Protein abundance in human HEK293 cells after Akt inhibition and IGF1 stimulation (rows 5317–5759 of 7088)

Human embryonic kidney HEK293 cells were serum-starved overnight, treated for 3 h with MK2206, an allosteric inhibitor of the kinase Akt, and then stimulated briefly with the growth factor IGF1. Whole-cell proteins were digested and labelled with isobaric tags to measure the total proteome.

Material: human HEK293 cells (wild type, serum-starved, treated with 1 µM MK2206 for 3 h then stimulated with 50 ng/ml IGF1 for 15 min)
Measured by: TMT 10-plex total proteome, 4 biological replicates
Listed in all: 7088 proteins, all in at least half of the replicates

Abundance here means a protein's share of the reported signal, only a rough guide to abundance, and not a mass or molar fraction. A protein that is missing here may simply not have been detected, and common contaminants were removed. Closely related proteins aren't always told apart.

ZDBF2 (DBF4-type zinc finger-containing protein 2): 19 ppm; FUCA2 (Plasma alpha-L-fucosidase): 19 ppm; SYNE3 (Nesprin-3): 19 ppm; CHST14 (Carbohydrate sulfotransferase 14): 19 ppm; NRCAM (Neuronal cell adhesion molecule): 19 ppm; FBRS (Probable fibrosin-1): 19 ppm; CIAO3 (Cytosolic iron-sulfur assembly component 3): 19 ppm; BACC1 (BPTF-associated chromatin complex component 1): 19 ppm; EMC3 (ER membrane protein complex subunit 3): 19 ppm; MRPL32 (Large ribosomal subunit protein bL32m): 19 ppm; MZT2A/MZT2B (Mitotic-spindle organizing protein 2A): 19 ppm; DPAGT1 (UDP-N-acetylglucosamine--dolichyl-phosphate N-acetylglucosaminephosphotransferase): 19 ppm; NAV1 (Neuron navigator 1): 19 ppm; C11orf54 (Ester hydrolase C11orf54): 19 ppm; HACD2 (Very-long-chain (3R)-3-hydroxyacyl-CoA dehydratase 2): 19 ppm; MEF2D (Myocyte-specific enhancer factor 2D): 19 ppm; EFNB2 (Ephrin-B2): 19 ppm; IRF3 (Interferon regulatory factor 3): 19 ppm; NR2C2AP (Nuclear receptor 2C2-associated protein): 19 ppm; HPCAL1/HPCA (Hippocalcin-like protein 1): 19 ppm; KIF1C (Kinesin-like protein KIF1C): 19 ppm.
PIK3CB (Phosphatidylinositol 4,5-bisphosphate 3-kinase catalytic subunit beta isoform): 19 ppm; TMEM97 (Sigma intracellular receptor 2): 19 ppm; TLCD3A (TLC domain-containing protein 3A): 19 ppm; ARLN (Sarcoplasmic/endoplasmic reticulum calcium ATPase regulator ARLN): 19 ppm; CLK2 (Dual specificity protein kinase CLK2): 19 ppm; MASTL (Serine/threonine-protein kinase greatwall): 19 ppm; ALG6 (Dolichyl pyrophosphate Man9GlcNAc2 alpha-1,3-glucosyltransferase): 19 ppm; SASH1 (SAM and SH3 domain-containing protein 1): 19 ppm; FOXJ3 (Forkhead box protein J3): 19 ppm; ITFG2 (KICSTOR complex protein ITFG2): 19 ppm; ELF1 (ETS-related transcription factor Elf-1): 19 ppm; BAG4 (BAG family molecular chaperone regulator 4): 19 ppm; TRIM47 (E3 ubiquitin-protein ligase TRIM47): 19 ppm; ASF1A (Histone chaperone ASF1A): 19 ppm; RAP2C (Ras-related protein Rap-2c): 19 ppm; MRPS24 (Small ribosomal subunit protein uS3m): 19 ppm; ARMC10 (Armadillo repeat-containing protein 10): 19 ppm; MARF1 (Meiosis regulator and mRNA stability factor 1): 19 ppm; PEX10 (Peroxisome biogenesis factor 10): 19 ppm; KBTBD2 (Kelch repeat and BTB domain-containing protein 2): 19 ppm; CCDC174 (Coiled-coil domain-containing protein 174): 19 ppm.
RBIS (Ribosomal biogenesis factor): 19 ppm; COL6A1 (Collagen alpha-1(VI) chain): 19 ppm; UGT8 (2-hydroxyacylsphingosine 1-beta-galactosyltransferase): 19 ppm; CCNT2 (Cyclin-T2): 19 ppm; HYPK (Huntingtin-interacting protein K): 19 ppm; RAB28 (Ras-related protein Rab-28): 19 ppm; WDR47 (WD repeat-containing protein 47): 19 ppm; MITD1 (MIT domain-containing protein 1): 19 ppm; PLEKHD1 (Pleckstrin homology domain-containing family D member 1): 19 ppm; DHX34 (Probable ATP-dependent RNA helicase DHX34): 19 ppm; MBIP (MAP3K12-binding inhibitory protein 1): 19 ppm; N4BP2 (NEDD4-binding protein 2): 19 ppm; BOLA1 (BolA-like protein 1): 19 ppm; LAMA5 (Laminin subunit alpha-5): 19 ppm; NUDT2 (Bis(5'-nucleosyl)-tetraphosphatase [asymmetrical]): 19 ppm; PPP1R14B/LIMK2 (Protein phosphatase 1 regulatory subunit 14B): 19 ppm; LAMTOR2 (Ragulator complex protein LAMTOR2): 19 ppm; PLEKHA1 (Pleckstrin homology domain-containing family A member 1): 19 ppm; FBXO17 (F-box only protein 17): 19 ppm; MIS12 (Protein MIS12 homolog): 19 ppm; CDC20 (Cell division cycle protein 20 homolog): 19 ppm.
MICU2 (Calcium uptake protein 2, mitochondrial): 19 ppm; OSGEPL1 (tRNA N6-adenosine threonylcarbamoyltransferase, mitochondrial): 19 ppm; SZT2 (KICSTOR complex protein SZT2): 19 ppm; DTX3L (E3 ubiquitin-protein ligase DTX3L): 19 ppm; SSNA1 (Microtubule nucleation factor SSNA1): 19 ppm; FMNL3 (Formin-like protein 3): 19 ppm; SLC12A9 (Solute carrier family 12 member 9): 19 ppm; PHLDB1 (Pleckstrin homology-like domain family B member 1): 19 ppm; ORC1 (Origin recognition complex subunit 1): 19 ppm; UBE2G1 (Ubiquitin-conjugating enzyme E2 G1): 19 ppm; DYNC2I1 (Cytoplasmic dynein 2 intermediate chain 1): 19 ppm; SLC25A14/SLC25A30 (Brain mitochondrial carrier protein 1): 18 ppm; GTSE1 (G2 and S phase-expressed protein 1): 18 ppm; RFTN1 (Raftlin): 18 ppm; JAGN1 (Protein jagunal homolog 1): 18 ppm; NUDT16L1 (Tudor-interacting repair regulator protein): 18 ppm; PIK3R1 (Phosphatidylinositol 3-kinase regulatory subunit alpha): 18 ppm; MAD2L2 (Mitotic spindle assembly checkpoint protein MAD2B): 18 ppm; LZTS2 (Leucine zipper putative tumor suppressor 2): 18 ppm; SH2B1 (SH2B adapter protein 1): 18 ppm; CIAO2B (Cytosolic iron-sulfur assembly component 2B): 18 ppm.
TANK (TRAF family member-associated NF-kappa-B activator): 18 ppm; DPM3 (Dolichol-phosphate mannosyltransferase subunit 3): 18 ppm; NABP2/NABP1 (SOSS complex subunit B1): 18 ppm; LIMCH1 (LIM and calponin homology domains-containing protein 1): 18 ppm; SKA3 (Spindle and kinetochore-associated protein 3): 18 ppm; ZMAT3 (Zinc finger matrin-type protein 3): 18 ppm; DOK1 (Docking protein 1): 18 ppm; SLC15A4 (Solute carrier family 15 member 4): 18 ppm; FAM76A (Protein FAM76A): 18 ppm; WDR73 (Integrator complex assembly factor WDR73): 18 ppm; CKAP2L (Cytoskeleton-associated protein 2-like): 18 ppm; SMC1B (Structural maintenance of chromosomes protein 1B): 18 ppm; TTC33 (Tetratricopeptide repeat protein 33): 18 ppm; RAB33B (Ras-related protein Rab-33B): 18 ppm; TMT1B (Thiol S-methyltransferase TMT1B): 18 ppm; ADIPOR2 (Adiponectin receptor protein 2): 18 ppm; CCDC97 (Coiled-coil domain-containing protein 97): 18 ppm; HACE1 (E3 ubiquitin-protein ligase HACE1): 18 ppm; SERAC1 (Protein SERAC1): 18 ppm; WDR83 (WD repeat domain-containing protein 83): 18 ppm; BLTP2 (Bridge-like lipid transfer protein family member 2): 18 ppm.
CACHD1 (VWFA and cache domain-containing protein 1): 18 ppm; GSPT2 (Eukaryotic peptide chain release factor GTP-binding subunit ERF3B): 18 ppm; NCK2 (Cytoplasmic protein NCK2): 18 ppm; DGKH (Diacylglycerol kinase eta): 18 ppm; R3HCC1L (Coiled-coil domain-containing protein R3HCC1L): 18 ppm; MVB12A (Multivesicular body subunit 12A): 18 ppm; SDHAF2 (Succinate dehydrogenase assembly factor 2, mitochondrial): 18 ppm; MED26 (Mediator of RNA polymerase II transcription subunit 26): 18 ppm; TADA3 (Transcriptional adapter 3): 18 ppm; METTL5 (rRNA N(6)-adenosine-methyltransferase METTL5): 18 ppm; SNTA1 (Alpha-1-syntrophin): 18 ppm; RNF157/MGRN1 (E3 ubiquitin ligase RNF157): 18 ppm; UBE2H (Ubiquitin-conjugating enzyme E2 H): 18 ppm; NHSL1 (NHS-like protein 1): 18 ppm; WDFY3 (WD repeat and FYVE domain-containing protein 3): 18 ppm; RXRA/RXRG (Retinoic acid receptor RXR-alpha): 18 ppm; TUBB2A (Tubulin beta-2A chain): 18 ppm; INO80E (INO80 complex subunit E): 18 ppm; DENND1A (DENN domain-containing protein 1A): 18 ppm; VHL (von Hippel-Lindau disease tumor suppressor): 18 ppm; ATP11A (Phospholipid-transporting ATPase IH): 18 ppm.
MGST2 (Microsomal glutathione S-transferase 2): 18 ppm; CLN5 (Bis(monoacylglycero)phosphate synthase CLN5): 18 ppm; B3GAT3 (Galactosylgalactosylxylosylprotein 3-beta-glucuronosyltransferase 3): 18 ppm; AGA (N(4)-(beta-N-acetylglucosaminyl)-L-asparaginase): 18 ppm; ZCCHC7 (Zinc finger CCHC domain-containing protein 7): 18 ppm; C15orf40 (UPF0235 protein C15orf40): 18 ppm; OSTM1 (Osteopetrosis-associated transmembrane protein 1): 18 ppm; KCTD5 (BTB/POZ domain-containing protein KCTD5): 18 ppm; PPP1R11 (E3 ubiquitin-protein ligase PPP1R11): 18 ppm; FAM210A (Protein FAM210A): 18 ppm; EYA4 (Protein phosphatase EYA4): 18 ppm; PLA2G15 (Lysosomal phospholipase A and acyltransferase): 18 ppm; TATDN3 (Deoxyribonuclease TATDN3): 18 ppm; OVCA2 (Esterase OVCA2): 18 ppm; BMP2K (BMP-2-inducible protein kinase): 18 ppm; ELOVL4 (Very long chain fatty acid elongase 4): 18 ppm; ZBTB2 (Zinc finger and BTB domain-containing protein 2): 18 ppm; MGAT2 (Alpha-1,6-mannosyl-glycoprotein 2-beta-N-acetylglucosaminyltransferase): 18 ppm; KIF5A (Kinesin heavy chain isoform 5A): 18 ppm; DOP1A (Protein DOP1A): 18 ppm; MCL1 (Induced myeloid leukemia cell differentiation protein Mcl-1): 18 ppm.
TRIM9 (E3 ubiquitin-protein ligase TRIM9): 18 ppm; SLC44A1 (Choline transporter-like protein 1): 18 ppm; IFT52 (Intraflagellar transport protein 52 homolog): 18 ppm; POMK (Protein O-mannose kinase): 18 ppm; PIAS1 (E3 SUMO-protein ligase PIAS1): 18 ppm; SPRYD7 (SPRY domain-containing protein 7): 18 ppm; ZRSR2/ZRSR2P1 (U2 small nuclear ribonucleoprotein auxiliary factor 35 kDa subunit-related protein 2): 18 ppm; TENT4B (Terminal nucleotidyltransferase 4B): 18 ppm; PCGF5 (Polycomb group RING finger protein 5): 18 ppm; MINDY4 (Probable ubiquitin carboxyl-terminal hydrolase MINDY-4): 18 ppm; ZMIZ2 (Zinc finger MIZ domain-containing protein 2): 17 ppm; OTUD3 (OTU domain-containing protein 3): 17 ppm; NEK3 (Serine/threonine-protein kinase Nek3): 17 ppm; SERGEF (Secretion-regulating guanine nucleotide exchange factor): 17 ppm; ZWINT (Outer kinetochore KNL1 complex subunit ZWINT): 17 ppm; MLLT3 (Protein AF-9): 17 ppm; BPHL (Serine hydrolase BPHL): 17 ppm; DTNBP1 (Dysbindin): 17 ppm; CAPG (Macrophage-capping protein): 17 ppm; DGKZ (Diacylglycerol kinase zeta): 17 ppm; GPT2 (Alanine aminotransferase 2): 17 ppm.
TMEM165 (Putative divalent cation/proton antiporter TMEM165): 17 ppm; CA13 (Carbonic anhydrase 13): 17 ppm; COMMD9 (COMM domain-containing protein 9): 17 ppm; CFAP97 (Cilia- and flagella-associated protein 97): 17 ppm; WDR55 (WD repeat-containing protein 55): 17 ppm; ANO10 (Anoctamin-10): 17 ppm; ZFP36L2 (mRNA decay activator protein ZFP36L2): 17 ppm; ROR2 (Tyrosine-protein kinase transmembrane receptor ROR2): 17 ppm; CSPG4 (Chondroitin sulfate proteoglycan 4): 17 ppm; TMEM160 (Transmembrane protein 160): 17 ppm; CHURC1 (Protein Churchill): 17 ppm; TADA2B (Transcriptional adapter 2-beta): 17 ppm; MARK1 (Serine/threonine-protein kinase MARK1): 17 ppm; SFMBT1 (Scm-like with four MBT domains protein 1): 17 ppm; ETHE1 (Persulfide dioxygenase ETHE1, mitochondrial): 17 ppm; ASF1B (Histone chaperone ASF1B): 17 ppm; KDM8 (Bifunctional peptidase and arginyl-hydroxylase JMJD5): 17 ppm; TCP11L1 (T-complex protein 11-like protein 1): 17 ppm; CDC25C (M-phase inducer phosphatase 3): 17 ppm; SOX2 (Transcription factor SOX-2): 17 ppm; POT1 (Protection of telomeres protein 1): 17 ppm.
GINS2 (DNA replication complex GINS protein PSF2): 17 ppm; TOR3A (Torsin-3A): 17 ppm; CETN3 (Centrin-3): 17 ppm; MCRIP1 (Mapk-regulated corepressor-interacting protein 1): 17 ppm; CCDC28A (Coiled-coil domain-containing protein 28A): 17 ppm; TANGO6 (Transport and Golgi organization protein 6 homolog): 17 ppm; SMYD2 (N-lysine methyltransferase SMYD2): 17 ppm; MED11 (Mediator of RNA polymerase II transcription subunit 11): 17 ppm; SLC35B2 (Adenosine 3'-phospho 5'-phosphosulfate transporter 1): 17 ppm; CPAP (Centrosomal P4.1-associated protein): 17 ppm; TRAPPC13 (Trafficking protein particle complex subunit 13): 17 ppm; E2F3 (Transcription factor E2F3): 17 ppm; DYNLRB1/DYNLRB2 (Dynein light chain roadblock-type 1): 17 ppm; CORO2A (Coronin-2A): 17 ppm; BRD9 (Bromodomain-containing protein 9): 17 ppm; BOLA3 (BolA-like protein 3): 17 ppm; HJURP (Holliday junction recognition protein): 17 ppm; PTPRA (Receptor-type tyrosine-protein phosphatase alpha): 17 ppm; RAB2B (Ras-related protein Rab-2B): 17 ppm; KANSL2 (KAT8 regulatory NSL complex subunit 2): 17 ppm; GARRE1 (Granule associated Rac and RHOG effector protein 1): 17 ppm.
CHRAC1 (Chromatin accessibility complex protein 1): 17 ppm; ASH1L (Histone-lysine N-methyltransferase ASH1L): 17 ppm; SUFU (Suppressor of fused homolog): 17 ppm; WDR45B (WD repeat domain phosphoinositide-interacting protein 3): 17 ppm; PPP2R2D (Serine/threonine-protein phosphatase 2A 55 kDa regulatory subunit B delta isoform): 17 ppm; SNAPIN (SNARE-associated protein Snapin): 17 ppm; DSTYK (Dual serine/threonine and tyrosine protein kinase): 17 ppm; ADGRE5 (Adhesion G protein-coupled receptor E5): 17 ppm; PECR (Peroxisomal trans-2-enoyl-CoA reductase): 17 ppm; SV2A (Synaptic vesicle glycoprotein 2A): 17 ppm; RETREG3 (Reticulophagy regulator 3): 17 ppm; TAF10 (Transcription initiation factor TFIID subunit 10): 17 ppm; WDSUB1 (WD repeat, SAM and U-box domain-containing protein 1): 17 ppm; TRAPPC1 (Trafficking protein particle complex subunit 1): 17 ppm; HOXB4/HOXD4/HOXA4 (Homeobox protein Hox-B4): 17 ppm; CRIP2 (Cysteine-rich protein 2): 17 ppm; ULBP3 (UL16-binding protein 3): 17 ppm; PHKA2 (Phosphorylase b kinase regulatory subunit alpha, liver isoform): 17 ppm; MED30 (Mediator of RNA polymerase II transcription subunit 30): 17 ppm; TYSND1 (Peroxisomal leader peptide-processing protease): 17 ppm; TBC1D10A (TBC1 domain family member 10A): 17 ppm.
LSR (Lipolysis-stimulated lipoprotein receptor): 17 ppm; ZNF141/ZNF718/ZNF257/… (Zinc finger protein 141): 17 ppm; ADIPOR1 (Adiponectin receptor protein 1): 17 ppm; NFATC2IP (NFATC2-interacting protein): 17 ppm; SLC27A2 (Long-chain fatty acid transport protein 2): 17 ppm; UNKL (Putative E3 ubiquitin-protein ligase UNKL): 16 ppm; C16orf87 (UPF0547 protein C16orf87): 16 ppm; RAD54L (DNA repair and recombination protein RAD54-like): 16 ppm; SLC7A5 (Large neutral amino acids transporter small subunit 1): 16 ppm; TTC39C (Tetratricopeptide repeat protein 39C): 16 ppm; POLR2D (DNA-directed RNA polymerase II subunit RPB4): 16 ppm; ZSCAN21 (Zinc finger and SCAN domain-containing protein 21): 16 ppm; GFPT2 (Glutamine--fructose-6-phosphate aminotransferase [isomerizing] 2): 16 ppm; IRS1 (Insulin receptor substrate 1): 16 ppm; CCDC138 (Coiled-coil domain-containing protein 138): 16 ppm; HCFC2 (Host cell factor 2): 16 ppm; DUSP12 (Dual specificity protein phosphatase 12): 16 ppm; TXNDC16 (Thioredoxin domain-containing protein 16): 16 ppm; CLTCL1 (Clathrin heavy chain 2): 16 ppm; NHSL3 (NHS-like protein 3): 16 ppm; MAGED1 (Melanoma-associated antigen D1): 16 ppm.
KANSL1 (KAT8 regulatory NSL complex subunit 1): 16 ppm; TMEM177 (Transmembrane protein 177): 16 ppm; RP9 (Retinitis pigmentosa 9 protein): 16 ppm; SAV1 (Protein salvador homolog 1): 16 ppm; COMMD8 (COMM domain-containing protein 8): 16 ppm; COX18 (Cytochrome c oxidase assembly protein COX18, mitochondrial): 16 ppm; NKX2-5 (Homeobox protein Nkx-2.5): 16 ppm; E2F4 (Transcription factor E2F4): 16 ppm; TIMM22 (Mitochondrial import inner membrane translocase subunit Tim22): 16 ppm; RNF31 (E3 ubiquitin-protein ligase RNF31): 16 ppm; PLA2G12A (Group XIIA secretory phospholipase A2): 16 ppm; KLC3 (Kinesin light chain 3): 16 ppm; KANK2 (KN motif and ankyrin repeat domain-containing protein 2): 16 ppm; DPH7 (Diphthine methyltransferase): 16 ppm; MSRB3 (Methionine-R-sulfoxide reductase B3): 16 ppm; PBXIP1 (Pre-B-cell leukemia transcription factor-interacting protein 1): 16 ppm; TRAF7 (E3 ubiquitin-protein ligase TRAF7): 16 ppm; TENT2 (Poly(A) RNA polymerase GLD2): 16 ppm; FASTKD3 (FAST kinase domain-containing protein 3, mitochondrial): 16 ppm; KGD4 (Alpha-ketoglutarate dehydrogenase component 4): 16 ppm; TMEM223 (Transmembrane protein 223): 16 ppm.
SRSF8 (Serine/arginine-rich splicing factor 8): 16 ppm; NANP (N-acylneuraminate-9-phosphatase): 16 ppm; ANKRD52 (Serine/threonine-protein phosphatase 6 regulatory ankyrin repeat subunit C): 16 ppm; MMGT1 (ER membrane protein complex subunit 5): 16 ppm; FAM8A1 (Protein FAM8A1): 16 ppm; CHMP6 (Charged multivesicular body protein 6): 16 ppm; IFT57 (Intraflagellar transport protein 57 homolog): 16 ppm; VPS26C (Vacuolar protein sorting-associated protein 26C): 16 ppm; PUS3 (tRNA pseudouridine(38/39) synthase): 16 ppm; CEP112 (Centrosomal protein of 112 kDa): 16 ppm; PIAS4 (E3 SUMO-protein ligase PIAS4): 16 ppm; MYL1/MYL3 (Myosin light chain 1/3, skeletal muscle isoform): 16 ppm; MLX (Max-like protein X): 16 ppm; TFDP1 (Transcription factor Dp-1): 16 ppm; MINK1 (Misshapen-like kinase 1): 16 ppm; KANSL3 (KAT8 regulatory NSL complex subunit 3): 16 ppm; PLCD3 (1-phosphatidylinositol 4,5-bisphosphate phosphodiesterase delta-3): 16 ppm; ST7/ST7L (Suppressor of tumorigenicity 7 protein): 16 ppm; PTPRS (Receptor-type tyrosine-protein phosphatase S): 16 ppm; WWP2 (NEDD4-like E3 ubiquitin-protein ligase WWP2): 16 ppm; GLRX5 (Glutaredoxin-related protein 5, mitochondrial): 16 ppm.
PSRC1 (Proline/serine-rich coiled-coil protein 1): 16 ppm; SMPDL3B (Acid sphingomyelinase-like phosphodiesterase 3b): 16 ppm; HOMER2 (Homer protein homolog 2): 16 ppm; UCK1 (Uridine-cytidine kinase 1): 16 ppm; BICRA (BRD4-interacting chromatin-remodeling complex-associated protein): 16 ppm; HUS1 (Checkpoint protein HUS1): 16 ppm; ZNF581 (Zinc finger protein 581): 16 ppm; CDR2 (Cerebellar degeneration-related protein 2): 16 ppm; DERPC (Decreased expression in renal and prostate cancer protein): 16 ppm; CCDC91 (Coiled-coil domain-containing protein 91): 16 ppm; TOM1L2 (TOM1-like protein 2): 16 ppm; NFYA (Nuclear transcription factor Y subunit alpha): 16 ppm; BDP1 (Transcription factor TFIIIB component B'' homolog): 16 ppm; TMEM41A (Transmembrane protein 41A): 16 ppm; EFHD1 (EF-hand domain-containing protein D1): 16 ppm; ZIC5/ZIC1/ZIC3 (Zinc finger protein ZIC 5): 16 ppm; FAM114A1 (Protein NOXP20): 16 ppm; STBD1 (Starch-binding domain-containing protein 1): 16 ppm; CALCOCO1 (Calcium-binding and coiled-coil domain-containing protein 1): 16 ppm; ERO1B (ERO1-like protein beta): 16 ppm; SIPA1 (Signal-induced proliferation-associated protein 1): 16 ppm.
SEC14L2 (SEC14-like protein 2): 16 ppm; PPM1E (Protein phosphatase 1E): 16 ppm; GPN3 (GPN-loop GTPase 3): 16 ppm; MTNAP1 (Mitochondrial nucleoid-associated protein 1): 16 ppm; EPHB2 (Ephrin type-B receptor 2): 16 ppm; BLOC1S1 (Biogenesis of lysosome-related organelles complex 1 subunit 1): 16 ppm; MYLK (Myosin light chain kinase, smooth muscle): 16 ppm; RABAC1 (Prenylated Rab acceptor protein 1): 16 ppm; CDK5RAP1 (Mitochondrial tRNA methylthiotransferase CDK5RAP1): 16 ppm; TMEM87A (Transmembrane protein 87A): 16 ppm; EPHA3 (Ephrin type-A receptor 3): 16 ppm; PEAK1 (Inactive tyrosine-protein kinase PEAK1): 16 ppm; POLR1H (DNA-directed RNA polymerase I subunit RPA12): 15 ppm; ESCO2 (N-acetyltransferase ESCO2): 15 ppm; SFT2D3 (Vesicle transport protein SFT2C): 15 ppm; HDAC7 (Histone deacetylase 7): 15 ppm; WDR24 (GATOR2 complex protein WDR24): 15 ppm; YPEL5 (Protein yippee-like 5): 15 ppm; STAT6 (Signal transducer and activator of transcription 6): 15 ppm; TFAP4 (Transcription factor AP-4): 15 ppm; ZNF773 (Zinc finger protein 773): 15 ppm.
IFT80 (Intraflagellar transport protein 80 homolog): 15 ppm; C2orf69 (Mitochondrial protein C2orf69): 15 ppm; SCD5 (Stearoyl-CoA desaturase 5): 15 ppm; CUEDC2 (CUE domain-containing protein 2): 15 ppm; ALS2 (Alsin): 15 ppm; FGD1 (FYVE, RhoGEF and PH domain-containing protein 1): 15 ppm; ZNHIT1 (Zinc finger HIT domain-containing protein 1): 15 ppm; TUT1 (Speckle targeted PIP5K1A-regulated poly(A) polymerase): 15 ppm; INTS15 (Integrator complex subunit 15): 15 ppm; CACNA1C (Voltage-dependent L-type calcium channel subunit alpha-1C): 15 ppm; SLC4A2 (Anion exchange protein 2): 15 ppm; PCDH7 (Protocadherin-7): 15 ppm; ZNF460 (Zinc finger protein 460): 15 ppm; MMAA (Methylmalonic aciduria type A protein, mitochondrial): 15 ppm; MRPL54 (Large ribosomal subunit protein mL54): 15 ppm; PPP1R13B (Apoptosis-stimulating of p53 protein 1): 15 ppm; NCOA1 (Nuclear receptor coactivator 1): 15 ppm; MAX (Protein max): 15 ppm; TLK1 (Serine/threonine-protein kinase tousled-like 1): 15 ppm; DXO (Decapping and exoribonuclease protein): 15 ppm; TMEM205 (Transmembrane protein 205): 15 ppm.
MEX3A (RNA-binding protein MEX3A): 15 ppm; PPT2 (Lysosomal thioesterase PPT2): 15 ppm; GSKIP (GSK3B-interacting protein): 15 ppm; AP5S1 (AP-5 complex subunit sigma-1): 15 ppm; COMMD5 (COMM domain-containing protein 5): 15 ppm; TSR3 (18S rRNA aminocarboxypropyltransferase): 15 ppm; FBXW9 (F-box/WD repeat-containing protein 9): 15 ppm; ARL5B (ADP-ribosylation factor-like protein 5B): 15 ppm; ITPKC (Inositol-trisphosphate 3-kinase C): 15 ppm; CRACD (Capping protein-inhibiting regulator of actin dynamics): 15 ppm; PSMC3IP (Homologous-pairing protein 2 homolog): 15 ppm; SEPTIN4 (Septin-4): 15 ppm; LAMTOR4 (Ragulator complex protein LAMTOR4): 15 ppm; NAT14 (Probable N-acetyltransferase 14): 15 ppm; VRK2 (Serine/threonine-protein kinase VRK2): 15 ppm; DPP8 (Dipeptidyl peptidase 8): 15 ppm; TMEM259 (Membralin): 15 ppm; PPCDC (Phosphopantothenoylcysteine decarboxylase): 15 ppm; SALL2 (Sal-like protein 2): 15 ppm; BRI3BP (BRI3-binding protein): 15 ppm; ZBED1 (E3 SUMO-protein ligase ZBED1): 15 ppm.
ISCA1 (Iron-sulfur cluster assembly 1 homolog, mitochondrial): 15 ppm; APBA2 (Amyloid-beta A4 precursor protein-binding family A member 2): 15 ppm; CREB5 (Cyclic AMP-responsive element-binding protein 5): 15 ppm; MNT (Max-binding protein MNT): 15 ppm; BRWD1 (Bromodomain and WD repeat-containing protein 1): 15 ppm; MTFR1 (Mitochondrial fission regulator 1): 15 ppm; TAF9B (Transcription initiation factor TFIID subunit 9B): 15 ppm; USP54 (Ubiquitin carboxyl-terminal hydrolase 54): 15 ppm; BORCS6 (BLOC-1-related complex subunit 6): 15 ppm; CENPI (Centromere protein I): 15 ppm; TNS3 (Tensin-3): 15 ppm; PIMREG (Protein PIMREG): 15 ppm; NAGLU (Alpha-N-acetylglucosaminidase): 15 ppm; ZNF131 (Zinc finger protein 131): 15 ppm; ICAM5 (Intercellular adhesion molecule 5): 15 ppm; TICRR (Treslin): 15 ppm; KLF4 (Krueppel-like factor 4): 15 ppm; PROSER2 (Proline and serine-rich protein 2): 15 ppm; SMYD4 (Protein-lysine N-methyltransferase SMYD4): 15 ppm; ATXN7L3 (Ataxin-7-like protein 3): 15 ppm; ENDOD1 (Endonuclease domain-containing 1 protein): 15 ppm.
TTYH3 (Protein tweety homolog 3): 15 ppm; TDRKH (Tudor and KH domain-containing protein): 15 ppm; SDC2 (Syndecan-2): 14 ppm; MARCHF6 (E3 ubiquitin-protein ligase MARCHF6): 14 ppm; ARSB (Arylsulfatase B): 14 ppm; PHAF1 (Phagosome assembly factor 1): 14 ppm; RPS6KA4 (Ribosomal protein S6 kinase alpha-4): 14 ppm; DOHH (Deoxyhypusine hydroxylase): 14 ppm; UBE3D (E3 ubiquitin-protein ligase E3D): 14 ppm; EPC2 (Enhancer of polycomb homolog 2): 14 ppm; YIF1A (Protein YIF1A): 14 ppm; MTHFD2L (Bifunctional methylenetetrahydrofolate dehydrogenase/cyclohydrolase 2, mitochondrial): 14 ppm; GGT7 (Glutathione hydrolase 7): 14 ppm; CCDC90B (Coiled-coil domain-containing protein 90B, mitochondrial): 14 ppm; POMGNT2 (Protein O-linked-mannose beta-1,4-N-acetylglucosaminyltransferase 2): 14 ppm; SBF2 (Myotubularin-related protein 13): 14 ppm; FARS2 (Phenylalanine--tRNA ligase, mitochondrial): 14 ppm; ZNF516 (Zinc finger protein 516): 14 ppm; MFSD1 (Lysosomal dipeptide transporter MFSD1): 14 ppm; RGPD3 (RanBP2-like and GRIP domain-containing protein 3): 14 ppm; CDS2 (Phosphatidate cytidylyltransferase 2): 14 ppm.
UBE2D2 (Ubiquitin-conjugating enzyme E2 D2): 14 ppm; CRTC3 (CREB-regulated transcription coactivator 3): 14 ppm; MBOAT2 (Membrane-bound glycerophospholipid O-acyltransferase 2): 14 ppm; RAD54B (DNA repair and recombination protein RAD54B): 14 ppm; GPR107 (Protein GPR107): 14 ppm; POLR2K (DNA-directed RNA polymerases I, II, and III subunit RPABC4): 14 ppm; MRPL52 (Large ribosomal subunit protein mL52): 14 ppm; PWWP2A (PWWP domain-containing protein 2A): 14 ppm; ZNF174 (Zinc finger protein 174): 14 ppm; FLVCR1 (Choline/ethanolamine transporter FLVCR1): 14 ppm; BAK1 (Bcl-2 homologous antagonist/killer): 14 ppm; ZCCHC24 (Zinc finger CCHC domain-containing protein 24): 14 ppm; HPS6 (BLOC-2 complex member HPS6): 14 ppm; CFAP36 (Cilia- and flagella-associated protein 36): 14 ppm; MBD4 (Methyl-CpG-binding domain protein 4): 14 ppm; AFF1 (AF4/FMR2 family member 1): 14 ppm; GEN1 (Flap endonuclease GEN homolog 1): 14 ppm; TRMT61B (tRNA (adenine(58)-N(1))-methyltransferase, mitochondrial): 14 ppm; SLC25A32 (Solute carrier family 25 member 32): 14 ppm; COX7A2L (Cytochrome c oxidase subunit 7A2-like, mitochondrial): 14 ppm; METTL6 (tRNA N(3)-cytidine methyltransferase METTL6): 14 ppm.
CCDC14 (Coiled-coil domain-containing protein 14): 14 ppm; PHF20L1 (PHD finger protein 20-like protein 1): 14 ppm.